== At5g55530 (thale cress) hypothetical protein, Arabidopsis thaliana ==

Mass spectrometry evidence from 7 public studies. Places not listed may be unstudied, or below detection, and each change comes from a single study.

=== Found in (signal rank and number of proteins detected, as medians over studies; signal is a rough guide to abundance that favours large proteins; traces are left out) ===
• root  no. 2300 of 6200 (2 studies, 1400 to 3200)
• leaf  no. 2400 of 3600 (2 studies, 2100 to 2800)

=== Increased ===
• 150 mM NaCl for 2 days vs untreated, in Col-0 — seedlings of Arabidopsis thaliana Col-0 — 2.2x (n=3)

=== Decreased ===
• nitrogen starvation vs control with nitrogen, in atg5 knockout — Arabidopsis thaliana plants — 2.8x (n=4)

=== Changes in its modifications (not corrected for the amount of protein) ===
• K340 ubiquitination (K-ε-GG) (AT5G55530): dexamethasone (10 µM, 6 h, VND7 induction) vs mock, in VND7-VP16-GR line — 10-day-old Arabidopsis thaliana seedlings — 2x lower (n=4)